**Bacillus subtilis Dephospho-CoA kinase (coaE)**

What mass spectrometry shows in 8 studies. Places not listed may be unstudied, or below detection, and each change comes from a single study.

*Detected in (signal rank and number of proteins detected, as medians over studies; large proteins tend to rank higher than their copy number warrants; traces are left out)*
- spores and germinating cells [no. 430 of 1500 (1 study)]
- cultured cells [no. 840 of 1700 (4 studies, 500 to 1000)]
- spores [no. 890 of 1500 (2 studies, 800 to 980)]
- pellicle biofilm [no. 1300 of 2500 (1 study)]

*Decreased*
- ymcA deletion vs wild type, late exponential phase — Bacillus subtilis 168 cells grown in LB — 1.6× (n=4)